# CPSF2 Cleavage and polyadenylation specificity factor subunit 2, Gallus gallus

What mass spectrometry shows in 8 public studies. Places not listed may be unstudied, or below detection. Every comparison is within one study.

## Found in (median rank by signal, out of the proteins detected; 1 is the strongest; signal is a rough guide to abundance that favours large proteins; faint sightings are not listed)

liver: no. 1400 of 5300 (1 study)
midbrain: no. 1700 of 5800 (1 study)
chondrogenic micromass culture: no. 1700 of 5900 (1 study)
bursa of Fabricius (Gallus gallus with Reticuloendotheliosis virus): no. 1800 of 5600 (1 study)
DT40 cells: no. 1800 of 5100 (2 studies, 1500 to 2000)
brain: no. 3300 of 6300 (1 study)

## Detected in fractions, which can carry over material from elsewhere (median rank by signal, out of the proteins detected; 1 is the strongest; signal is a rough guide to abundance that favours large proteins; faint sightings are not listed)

DT40 cells, chromatin: no. 890 of 4200 (1 study)

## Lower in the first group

chondrogenic micromass cultures from chicken embryonic limb bud chondroprogenitor cells; day 15 vs day 1 of chondrogenic culture: 1.9x (n=3)
chondrogenic micromass cultures from chicken embryonic limb bud chondroprogenitor cells; day 6 vs day 1 of chondrogenic culture: 1.6x (n=3)

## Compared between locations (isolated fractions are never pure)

Gallus gallus embryo cells; migrasomes (collagen) vs cell body: 2.2x lower (n=3)
Gallus gallus embryo cells; migrasomes (trypsin) vs cell body: 2.1x lower (n=2)